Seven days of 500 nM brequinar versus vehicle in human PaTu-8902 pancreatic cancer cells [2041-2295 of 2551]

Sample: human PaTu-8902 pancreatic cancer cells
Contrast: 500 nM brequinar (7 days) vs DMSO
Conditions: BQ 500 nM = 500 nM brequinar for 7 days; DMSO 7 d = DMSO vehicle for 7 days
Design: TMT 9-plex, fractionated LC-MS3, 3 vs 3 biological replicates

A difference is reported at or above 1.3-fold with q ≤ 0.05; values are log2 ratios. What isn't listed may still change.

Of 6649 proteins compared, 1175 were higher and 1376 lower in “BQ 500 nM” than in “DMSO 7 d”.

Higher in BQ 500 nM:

| gene name | accession | protein | log2 fold change | same direction in |
| --- | --- | --- | --- | --- |
| RUSF1 | Q96GQ5 | RUS family member 1 | +0.4 | 3/3 |
| GPR89B | P0CG08 | Golgi pH regulator B | +0.4 | 3/3 |
| MBNL2 | Q5VZF2 | Muscleblind-like protein 2 | +0.4 | 3/3 |
| TOMM40 | O96008 | Mitochondrial import receptor subunit TOM40 homolog | +0.4 | 3/3 |
| HEXIM2 | Q96MH2 | Protein HEXIM2 | +0.4 | 3/3 |
| CLN5 | O75503 | Bis(monoacylglycero)phosphate synthase CLN5 | +0.4 | 3/3 |
| PEX16 | Q9Y5Y5 | Peroxisomal membrane protein PEX16 | +0.4 | 3/3 |
| CLGN | O14967 | Calmegin | +0.4 | 3/3 |
| STX12 | Q86Y82 | Syntaxin-12 | +0.4 | 3/3 |
| AK3 | Q9UIJ7 | GTP:AMP phosphotransferase AK3, mitochondrial | +0.4 | 3/3 |
| RHOT1 | Q8IXI2 | Mitochondrial Rho GTPase 1 | +0.4 | 3/3 |
| SEMA7A | O75326 | Semaphorin-7A | +0.4 | 3/3 |
| KRT7 | P08729 | Keratin, type II cytoskeletal 7 | +0.4 | 3/3 |
| FKBP2 | P26885 | Peptidyl-prolyl cis-trans isomerase FKBP2 | +0.4 | 3/3 |
| GOLGB1 | Q14789 | Golgin subfamily B member 1 | +0.4 | 3/3 |
| NDUFV2 | P19404 | NADH dehydrogenase [ubiquinone] flavoprotein 2, mitochondrial | +0.4 | 3/3 |
| APOOL | Q6UXV4 | MICOS complex subunit MIC27 | +0.4 | 3/3 |
| TMLHE | Q9NVH6 | Trimethyllysine dioxygenase, mitochondrial | +0.4 | 3/3 |
| HAS3 | O00219 | Hyaluronan synthase 3 | +0.4 | 3/3 |
| MCCC2 | Q9HCC0 | Methylcrotonoyl-CoA carboxylase beta chain, mitochondrial | +0.4 | 3/3 |
| ELOVL7 | A1L3X0 | Very long chain fatty acid elongase 7 | +0.4 | 3/3 |
| ERO1A | Q96HE7 | ERO1-like protein alpha | +0.4 | 3/3 |
| CHCHD3 | Q9NX63 | MICOS complex subunit MIC19 | +0.4 | 3/3 |
| MPRIP | Q6WCQ1 | Myosin phosphatase Rho-interacting protein | +0.4 | 3/3 |
| NDUFAF7 | Q7L592 | Protein arginine methyltransferase NDUFAF7, mitochondrial | +0.4 | 3/3 |
| P3H1 | Q32P28 | Prolyl 3-hydroxylase 1 | +0.4 | 3/3 |
| RBMS2 | Q15434 | RNA-binding motif, single-stranded-interacting protein 2 | +0.4 | 3/3 |
| DPP7 | Q9UHL4 | Dipeptidyl peptidase 2 | +0.4 | 3/3 |
| SLC12A7 | Q9Y666 | Solute carrier family 12 member 7 | +0.4 | 3/3 |
| SCAMP1 | O15126 | Secretory carrier-associated membrane protein 1 | +0.4 | 3/3 |
| NDUFA10 | O95299 | NADH dehydrogenase [ubiquinone] 1 alpha subcomplex subunit 10, mitochondrial | +0.4 | 3/3 |
| RAP2C | Q9Y3L5 | Ras-related protein Rap-2c | +0.4 | 3/3 |
| HOXB3 | P14651 | Homeobox protein Hox-B3 | +0.4 | 3/3 |
| NANS | Q9NR45 | N-acetylneuraminate-9-phosphate synthase | +0.4 | 3/3 |
| MRPL10 | Q7Z7H8 | Large ribosomal subunit protein uL10m | +0.4 | 3/3 |
| ADPRS | Q9NX46 | ADP-ribosylhydrolase ARH3 | +0.4 | 3/3 |
| FAM76A | Q8TAV0 | Protein FAM76A | +0.4 | 3/3 |
| RAD50 | Q92878 | DNA repair protein RAD50 | +0.4 | 3/3 |
| YIPF2 | Q9BWQ6 | Protein YIPF2 | +0.4 | 3/3 |
| ECI1 | P42126 | Enoyl-CoA delta isomerase 1, mitochondrial | +0.4 | 3/3 |
| SIPA1 | Q96FS4 | Signal-induced proliferation-associated protein 1 | +0.4 | 3/3 |
| WBP4 | O75554 | WW domain-binding protein 4 | +0.4 | 3/3 |
| CCDC47 | Q96A33 | PAT complex subunit CCDC47 | +0.4 | 3/3 |
| PTPN2 | P17706 | Tyrosine-protein phosphatase non-receptor type 2 | +0.4 | 3/3 |
| COQ8B | Q96D53 | Atypical kinase COQ8B, mitochondrial | +0.4 | 3/3 |
| B3GALNT1 | O75752 | UDP-GalNAc:beta-1,3-N-acetylgalactosaminyltransferase 1 | +0.4 | 3/3 |
| MRPS26 | Q9BYN8 | Small ribosomal subunit protein mS26 | +0.4 | 3/3 |
| NCEH1 | Q6PIU2 | Neutral cholesterol ester hydrolase 1 | +0.4 | 3/3 |
| HNRNPU | Q00839 | Heterogeneous nuclear ribonucleoprotein U | +0.4 | 3/3 |
| MRPS23 | Q9Y3D9 | Small ribosomal subunit protein mS23 | +0.4 | 3/3 |
| ZNF185 | O15231 | Zinc finger protein 185 | +0.4 | 3/3 |
| LACTB2 | Q53H82 | Endoribonuclease LACTB2 | +0.4 | 3/3 |
| NDUFA12 | Q9UI09 | NADH dehydrogenase [ubiquinone] 1 alpha subcomplex subunit 12 | +0.4 | 3/3 |
| CRAT | P43155 | Carnitine O-acetyltransferase | +0.4 | 3/3 |
| CBLL1 | Q75N03 | E3 ubiquitin-protein ligase Hakai | +0.4 | 3/3 |
| SNTB2 | Q13425 | Beta-2-syntrophin | +0.4 | 3/3 |
| NDUFA5 | Q16718 | NADH dehydrogenase [ubiquinone] 1 alpha subcomplex subunit 5 | +0.4 | 3/3 |
| SMPDL3A | Q92484 | Cyclic GMP-AMP phosphodiesterase SMPDL3A | +0.4 | 3/3 |
| RAB35 | Q15286 | Ras-related protein Rab-35 | +0.4 | 3/3 |
| TMUB1 | Q9BVT8 | Transmembrane and ubiquitin-like domain-containing protein 1 | +0.4 | 3/3 |
| SARS2 | Q9NP81 | Serine--tRNA ligase, mitochondrial | +0.4 | 3/3 |
| MBTPS2 | O43462 | Membrane-bound transcription factor site-2 protease | +0.4 | 3/3 |
| NFS1 | Q9Y697 | Cysteine desulfurase | +0.4 | 3/3 |
| B4GALNT3 | Q6L9W6 | Beta-1,4-N-acetylgalactosaminyltransferase 3 | +0.4 | 3/3 |
| SGO2 | Q562F6 | Shugoshin 2 | +0.4 | 3/3 |
| MRM1 | Q6IN84 | rRNA methyltransferase 1, mitochondrial | +0.4 | 3/3 |
| MTCH1 | Q9NZJ7 | Mitochondrial carrier homolog 1 | +0.4 | 3/3 |
| LPGAT1 | Q92604 | Acyl-CoA:lysophosphatidylglycerol acyltransferase 1 | +0.4 | 3/3 |
| ECHS1 | P30084 | Enoyl-CoA hydratase, mitochondrial | +0.4 | 3/3 |
| GPALPP1 | Q8IXQ4 | GPALPP motifs-containing protein 1 | +0.4 | 3/3 |
| THEM6 | Q8WUY1 | Protein THEM6 | +0.4 | 3/3 |
| TSPO | P30536 | Translocator protein | +0.4 | 3/3 |
| NIT1 | Q86X76 | Deaminated glutathione amidase | +0.4 | 3/3 |
| H1-0 | P07305 | Histone H1.0 | +0.4 | 3/3 |
| ACAT1 | P24752 | Acetyl-CoA acetyltransferase, mitochondrial | +0.4 | 3/3 |
| PCIF1 | Q9H4Z3 | mRNA (2'-O-methyladenosine-N(6)-)-methyltransferase | +0.4 | 3/3 |
| SLMAP | Q14BN4 | Sarcolemmal membrane-associated protein | +0.4 | 3/3 |
| AK2 | P54819 | Adenylate kinase 2, mitochondrial | +0.4 | 3/3 |
| SIRT5 | Q9NXA8 | NAD-dependent protein deacylase sirtuin-5, mitochondrial | +0.4 | 3/3 |
| DAGLB | Q8NCG7 | Diacylglycerol lipase-beta | +0.4 | 3/3 |
| SH3TC2 | Q8TF17 | SH3 domain and tetratricopeptide repeat-containing protein 2 | +0.4 | 3/3 |
| CASP9 | P55211 | Caspase-9 | +0.4 | 3/3 |
| CPT2 | P23786 | Carnitine O-palmitoyltransferase 2, mitochondrial | +0.4 | 3/3 |
| CNIH4 | Q9P003 | Protein cornichon homolog 4 | +0.4 | 3/3 |
| GUSB | P08236 | Beta-glucuronidase | +0.4 | 3/3 |
| RAB25 | P57735 | Ras-related protein Rab-25 | +0.4 | 3/3 |
| NDUFS6 | O75380 | NADH dehydrogenase [ubiquinone] iron-sulfur protein 6, mitochondrial | +0.4 | 3/3 |
| MRPL16 | Q9NX20 | Large ribosomal subunit protein uL16m | +0.4 | 3/3 |
| PPP3CA | Q08209 | Protein phosphatase 3 catalytic subunit alpha | +0.4 | 3/3 |
| KRI1 | Q8N9T8 | Protein KRI1 homolog | +0.4 | 3/3 |
| ATP6V1A | P38606 | V-type proton ATPase catalytic subunit A | +0.4 | 3/3 |
| ANGEL2 | Q5VTE6 | Protein angel homolog 2 | +0.4 | 3/3 |
| MRGBP | Q9NV56 | MRG/MORF4L-binding protein | +0.4 | 3/3 |
| SLC41A3 | Q96GZ6 | Solute carrier family 41 member 3 | +0.4 | 3/3 |
| FNDC3A | Q9Y2H6 | Fibronectin type-III domain-containing protein 3A | +0.4 | 3/3 |
| LIPT2 | A6NK58 | Octanoyl-[acyl-carrier-protein]:protein N-octanoyltransferase LIPT2, mitochondrial | +0.4 | 3/3 |
| ATP13A1 | Q9HD20 | Endoplasmic reticulum transmembrane helix translocase | +0.4 | 3/3 |
| MAP2 | P11137 | Microtubule-associated protein 2 | +0.4 | 3/3 |
| NUP35 | Q8NFH5 | Nucleoporin NUP35 | +0.4 | 3/3 |
| PIK3AP1 | Q6ZUJ8 | Phosphoinositide 3-kinase adapter protein 1 | +0.4 | 3/3 |
| CPSF7 | Q8N684 | Cleavage and polyadenylation specificity factor subunit 7 | +0.4 | 3/3 |
| PAPSS1 | O43252 | Bifunctional 3'-phosphoadenosine 5'-phosphosulfate synthase 1 | +0.4 | 3/3 |
| RAB2B | Q8WUD1 | Ras-related protein Rab-2B | +0.4 | 3/3 |
| COX7A2 | P14406 | Cytochrome c oxidase subunit 7A2, mitochondrial | +0.4 | 3/3 |
| RAB11FIP5 | Q9BXF6 | Rab11 family-interacting protein 5 | +0.4 | 3/3 |
| DPY19L1 | Q2PZI1 | Protein C-mannosyl-transferase DPY19L1 | +0.4 | 3/3 |
| MACO1 | Q8N5G2 | Macoilin | +0.4 | 3/3 |
| ZDHHC5 | Q9C0B5 | Palmitoyltransferase ZDHHC5 | +0.4 | 3/3 |
| SKP2 | Q13309 | S-phase kinase-associated protein 2 | +0.4 | 3/3 |
| RPN1 | P04843 | Dolichyl-diphosphooligosaccharide--protein glycosyltransferase subunit 1 | +0.4 | 3/3 |
| RAD54B | Q9Y620 | DNA repair and recombination protein RAD54B | +0.4 | 3/3 |
| RING1 | Q06587 | E3 ubiquitin-protein ligase RING1 | +0.4 | 3/3 |
| CHSY1 | Q86X52 | Chondroitin sulfate synthase 1 | +0.4 | 3/3 |
| CHD1L | Q86WJ1 | Chromodomain-helicase-DNA-binding protein 1-like | +0.4 | 3/3 |
| RPRD1B | Q9NQG5 | Regulation of nuclear pre-mRNA domain-containing protein 1B | +0.4 | 3/3 |
| SLC25A12 | O75746 | Electrogenic aspartate/glutamate antiporter SLC25A12, mitochondrial | +0.4 | 3/3 |
| TPX2 | Q9ULW0 | Targeting protein for Xklp2 | +0.4 | 3/3 |
| BRCA2 | P51587 | Breast cancer type 2 susceptibility protein | +0.4 | 3/3 |
| PTGFRN | Q9P2B2 | Prostaglandin F2 receptor negative regulator | +0.4 | 3/3 |
| TCOF1 | Q13428 | Treacle protein | +0.4 | 3/3 |
| OGFOD1 | Q8N543 | Prolyl 3-hydroxylase OGFOD1 | +0.4 | 3/3 |
| THBS4 | P35443 | Thrombospondin-4 | +0.4 | 3/3 |
| CDCA8 | Q53HL2 | Borealin | +0.4 | 3/3 |
| ERLEC1 | Q96DZ1 | Endoplasmic reticulum lectin 1 | +0.4 | 3/3 |
| ATP5PB | P24539 | ATP synthase peripheral stalk subunit b, mitochondrial | +0.4 | 3/3 |
| M6PR | P20645 | Cation-dependent mannose-6-phosphate receptor | +0.4 | 3/3 |
| TMPPE | Q6ZT21 | Transmembrane protein with metallophosphoesterase domain | +0.4 | 3/3 |

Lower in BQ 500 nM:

| gene | accession | description | log2 fold change | same direction in |
| --- | --- | --- | --- | --- |
| CHMP7 | Q8WUX9 | Charged multivesicular body protein 7 | -0.5 | 3/3 |
| SKIC3 | Q6PGP7 | Superkiller complex protein 3 | -0.5 | 3/3 |
| CCDC6 | Q16204 | Coiled-coil domain-containing protein 6 | -0.5 | 3/3 |
| TAB1 | Q15750 | TGF-beta-activated kinase 1 and MAP3K7-binding protein 1 | -0.5 | 3/3 |
| ITGA3 | P26006 | Integrin alpha-3 | -0.5 | 3/3 |
| RNFT2 | Q96EX2 | E3 ubiquitin-protein ligase RNFT2 | -0.5 | 3/3 |
| SHMT1 | P34896 | Serine hydroxymethyltransferase, cytosolic | -0.5 | 3/3 |
| NBEA | Q8NFP9 | Neurobeachin | -0.5 | 3/3 |
| NT5DC2 | Q9H857 | 5'-nucleotidase domain-containing protein 2 | -0.5 | 3/3 |
| SSH3 | Q8TE77 | Protein phosphatase Slingshot homolog 3 | -0.5 | 3/3 |
| MAF1 | Q9H063 | Repressor of RNA polymerase III transcription MAF1 homolog | -0.5 | 3/3 |
| TPM4 | P67936 | Tropomyosin alpha-4 chain | -0.5 | 3/3 |
| DNAJC15 | Q9Y5T4 | DnaJ homolog subfamily C member 15 | -0.5 | 3/3 |
| PHLDA2 | Q53GA4 | Pleckstrin homology-like domain family A member 2 | -0.5 | 3/3 |
| DUT | P33316 | Deoxyuridine 5'-triphosphate nucleotidohydrolase, mitochondrial | -0.5 | 3/3 |
| NUTF2 | P61970 | Nuclear transport factor 2 | -0.5 | 3/3 |
| FHOD1 | Q9Y613 | FH1/FH2 domain-containing protein 1 | -0.5 | 3/3 |
| TWF1 | Q12792 | Twinfilin-1 | -0.5 | 3/3 |
| BTRC | Q9Y297 | F-box/WD repeat-containing protein 1A | -0.5 | 3/3 |
| DERPC | P0CG12 | Decreased expression in renal and prostate cancer protein | -0.5 | 3/3 |
| PFDN6 | O15212 | Prefoldin subunit 6 | -0.5 | 3/3 |
| PBDC1 | Q9BVG4 | Protein PBDC1 | -0.5 | 3/3 |
| UNC45A | Q9H3U1 | Protein unc-45 homolog A | -0.5 | 3/3 |
| DHRS11 | Q6UWP2 | Dehydrogenase/reductase SDR family member 11 | -0.5 | 3/3 |
| NUDT4 | Q9NZJ9 | Diphosphoinositol polyphosphate phosphohydrolase 2 | -0.5 | 3/3 |
| CCDC91 | Q7Z6B0 | Coiled-coil domain-containing protein 91 | -0.5 | 3/3 |
| SPC25 | Q9HBM1 | Kinetochore protein Spc25 | -0.5 | 3/3 |
| WDSUB1 | Q8N9V3 | WD repeat, SAM and U-box domain-containing protein 1 | -0.5 | 3/3 |
| BOLA2 | Q9H3K6 | BolA-like protein 2 | -0.5 | 3/3 |
| RIOK1 | Q9BRS2 | Serine/threonine-protein kinase RIO1 | -0.5 | 3/3 |
| AFAP1L2 | Q8N4X5 | Actin filament-associated protein 1-like 2 | -0.5 | 3/3 |
| PDCL3 | Q9H2J4 | Phosducin-like protein 3 | -0.5 | 3/3 |
| FAM174C | Q9BVV8 | Protein FAM174C | -0.5 | 3/3 |
| RARS1 | P54136 | Arginine--tRNA ligase, cytoplasmic | -0.5 | 3/3 |
| EIF3H | O15372 | Eukaryotic translation initiation factor 3 subunit H | -0.5 | 3/3 |
| PI4K2B | Q8TCG2 | Phosphatidylinositol 4-kinase type 2-beta | -0.5 | 3/3 |
| USP24 | Q9UPU5 | Ubiquitin carboxyl-terminal hydrolase 24 | -0.5 | 3/3 |
| ZNF668 | Q96K58 | Zinc finger protein 668 | -0.5 | 3/3 |
| UBE2D3 | P61077 | Ubiquitin-conjugating enzyme E2 D3 | -0.5 | 3/3 |
| ELP1 | O95163 | Elongator complex protein 1 | -0.5 | 3/3 |
| SAR1A | Q9NR31 | Small COPII coat GTPase SAR1A | -0.5 | 3/3 |
| UCHL3 | P15374 | Ubiquitin carboxyl-terminal hydrolase isozyme L3 | -0.5 | 3/3 |
| CLIP1 | P30622 | CAP-Gly domain-containing linker protein 1 | -0.5 | 3/3 |
| PRMT5 | O14744 | Protein arginine N-methyltransferase 5 | -0.5 | 3/3 |
| HAUS1 | Q96CS2 | HAUS augmin-like complex subunit 1 | -0.5 | 3/3 |
| SYPL1 | Q16563 | Synaptophysin-like protein 1 | -0.5 | 3/3 |
| SUN2 | Q9UH99 | SUN domain-containing protein 2 | -0.5 | 3/3 |
| MAK16 | Q9BXY0 | Protein MAK16 homolog | -0.5 | 3/3 |
| SFPQ | P23246 | Splicing factor, proline- and glutamine-rich | -0.5 | 3/3 |
| PSMF1 | Q92530 | Proteasome inhibitor PI31 subunit | -0.5 | 3/3 |
| TOM1L1 | O75674 | TOM1-like protein 1 | -0.5 | 3/3 |
| TTC5 | Q8N0Z6 | Tetratricopeptide repeat protein 5 | -0.5 | 3/3 |
| RAD23B | P54727 | UV excision repair protein RAD23 homolog B | -0.5 | 3/3 |
| VPS4A | Q9UN37 | Vacuolar protein sorting-associated protein 4A | -0.5 | 3/3 |
| SPIN4 | Q56A73 | Spindlin-4 | -0.5 | 3/3 |
| SLC25A16 | P16260 | Solute carrier family 25 member 16 | -0.5 | 3/3 |
| NOL10 | Q9BSC4 | Nucleolar protein 10 | -0.5 | 3/3 |
| NFKB1 | P19838 | Nuclear factor NF-kappa-B p105 subunit | -0.5 | 3/3 |
| POP1 | Q99575 | Ribonucleases P/MRP protein subunit POP1 | -0.5 | 3/3 |
| UPF1 | Q92900 | Regulator of nonsense transcripts 1 | -0.5 | 3/3 |
| PTRHD1 | Q6GMV3 | Putative peptidyl-tRNA hydrolase PTRHD1 | -0.5 | 3/3 |
| METAP1 | P53582 | Methionine aminopeptidase 1 | -0.5 | 3/3 |
| LARP1 | Q6PKG0 | La-related protein 1 | -0.5 | 3/3 |
| SLAIN2 | Q9P270 | SLAIN motif-containing protein 2 | -0.5 | 3/3 |
| PSMD9 | O00233 | 26S proteasome non-ATPase regulatory subunit 9 | -0.5 | 3/3 |
| EXOC2 | Q96KP1 | Exocyst complex component 2 | -0.5 | 3/3 |
| IFT74 | Q96LB3 | Intraflagellar transport protein 74 homolog | -0.5 | 3/3 |
| CCT2 | P78371 | T-complex protein 1 subunit beta | -0.5 | 3/3 |
| VPS50 | Q96JG6 | Syndetin | -0.5 | 3/3 |
| KCTD3 | Q9Y597 | BTB/POZ domain-containing protein KCTD3 | -0.5 | 3/3 |
| BRPF3 | Q9ULD4 | Bromodomain and PHD finger-containing protein 3 | -0.5 | 3/3 |
| GLG1 | Q92896 | Golgi apparatus protein 1 | -0.5 | 3/3 |
| NSD2 | O96028 | Histone-lysine N-methyltransferase NSD2 | -0.5 | 3/3 |
| VPS36 | Q86VN1 | Vacuolar protein-sorting-associated protein 36 | -0.5 | 3/3 |
| FBXO22 | Q8NEZ5 | F-box only protein 22 | -0.5 | 3/3 |
| RBL1 | P28749 | Retinoblastoma-like protein 1 | -0.5 | 3/3 |
| SERBP1 | Q8NC51 | SERPINE1 mRNA-binding protein 1 | -0.5 | 3/3 |
| USP36 | Q9P275 | Ubiquitin carboxyl-terminal hydrolase 36 | -0.5 | 3/3 |
| OGFRL1 | Q5TC84 | Opioid growth factor receptor-like protein 1 | -0.5 | 3/3 |
| PPP6R3 | Q5H9R7 | Serine/threonine-protein phosphatase 6 regulatory subunit 3 | -0.5 | 3/3 |
| GNPNAT1 | Q96EK6 | Glucosamine 6-phosphate N-acetyltransferase | -0.5 | 3/3 |
| FLII | Q13045 | Protein flightless-1 homolog | -0.5 | 3/3 |
| DEAF1 | O75398 | Deformed epidermal autoregulatory factor 1 homolog | -0.5 | 3/3 |
| RPL37A | P61513 | Large ribosomal subunit protein eL43 | -0.5 | 3/3 |
| STAT3 | P40763 | Signal transducer and activator of transcription 3 | -0.5 | 3/3 |
| FSIP2 | Q5CZC0 | Fibrous sheath-interacting protein 2 | -0.5 | 3/3 |
| MAPK13 | O15264 | Mitogen-activated protein kinase 13 | -0.5 | 3/3 |
| ALKBH8 | Q96BT7 | tRNA (carboxymethyluridine(34)-5-O)-methyltransferase ALKBH8 | -0.5 | 3/3 |
| HDAC6 | Q9UBN7 | Protein deacetylase HDAC6 | -0.5 | 3/3 |
| DNM2 | P50570 | Dynamin-2 | -0.5 | 3/3 |
| TTI2 | Q6NXR4 | TELO2-interacting protein 2 | -0.5 | 3/3 |
| WASL | O00401 | Actin nucleation-promoting factor WASL | -0.5 | 3/3 |
| ARHGAP45 | Q92619 | Rho GTPase-activating protein 45 | -0.5 | 3/3 |
| PSMD13 | Q9UNM6 | 26S proteasome non-ATPase regulatory subunit 13 | -0.4 | 3/3 |
| RNASEH1 | O60930 | Ribonuclease H1 | -0.4 | 3/3 |
| SZRD1 | Q7Z422 | SUZ RNA-binding domain-containing | -0.4 | 3/3 |
| JPT1 | Q9UK76 | Jupiter microtubule associated homolog 1 | -0.4 | 3/3 |
| SAMD4B | Q5PRF9 | Protein Smaug homolog 2 | -0.4 | 3/3 |
| TRIM32 | Q13049 | E3 ubiquitin-protein ligase TRIM32 | -0.4 | 3/3 |
| CENPE | Q02224 | Centromere-associated protein E | -0.4 | 3/3 |
| ERAL1 | O75616 | GTPase Era, mitochondrial | -0.4 | 3/3 |
| ZNHIT3 | Q15649 | Zinc finger HIT domain-containing protein 3 | -0.4 | 3/3 |
| MYO5C | Q9NQX4 | Unconventional myosin-Vc | -0.4 | 3/3 |
| VEZF1 | Q14119 | Vascular endothelial zinc finger 1 | -0.4 | 3/3 |
| CCDC93 | Q567U6 | Coiled-coil domain-containing protein 93 | -0.4 | 3/3 |
| GOT1 | P17174 | Aspartate aminotransferase, cytoplasmic | -0.4 | 3/3 |
| RABEP2 | Q9H5N1 | Rab GTPase-binding effector protein 2 | -0.4 | 3/3 |
| ACSS2 | Q9NR19 | Acetyl-coenzyme A synthetase, cytoplasmic | -0.4 | 3/3 |
| MGRN1 | O60291 | E3 ubiquitin-protein ligase MGRN1 | -0.4 | 3/3 |
| PDCD10 | Q9BUL8 | Programmed cell death protein 10 | -0.4 | 3/3 |
| MCFD2 | Q8NI22 | Multiple coagulation factor deficiency protein 2 | -0.4 | 3/3 |
| SEPTIN9 | Q9UHD8 | Septin-9 | -0.4 | 3/3 |
| PTP4A2 | Q12974 | Protein tyrosine phosphatase type IVA 2 | -0.4 | 3/3 |
| ALDOC | P09972 | Fructose-bisphosphate aldolase C | -0.4 | 3/3 |
| EIF3G | O75821 | Eukaryotic translation initiation factor 3 subunit G | -0.4 | 3/3 |
| FRG1 | Q14331 | Protein FRG1 | -0.4 | 3/3 |
| PIK3R4 | Q99570 | Phosphoinositide 3-kinase regulatory subunit 4 | -0.4 | 3/3 |
| RPL19 | P84098 | Large ribosomal subunit protein eL19 | -0.4 | 3/3 |
| POLR2L | P62875 | DNA-directed RNA polymerases I, II, and III subunit RPABC5 | -0.4 | 3/3 |
| TMEM185B | Q9H7F4 | Transmembrane protein 185B | -0.4 | 3/3 |
| IRS2 | Q9Y4H2 | Insulin receptor substrate 2 | -0.4 | 3/3 |
| SLC19A1 | P41440 | Reduced folate transporter | -0.4 | 3/3 |
| HUWE1 | Q7Z6Z7 | E3 ubiquitin-protein ligase HUWE1 | -0.4 | 3/3 |
| APEH | P13798 | Acylamino-acid-releasing enzyme | -0.4 | 3/3 |
| DTWD1 | Q8N5C7 | tRNA-uridine aminocarboxypropyltransferase 1 | -0.4 | 3/3 |
| ACTR10 | Q9NZ32 | Actin-related protein 10 | -0.4 | 3/3 |
| ADRM1 | Q16186 | Proteasomal ubiquitin receptor ADRM1 | -0.4 | 3/3 |
| PHKG2 | P15735 | Phosphorylase b kinase gamma catalytic chain, liver/testis isoform | -0.4 | 3/3 |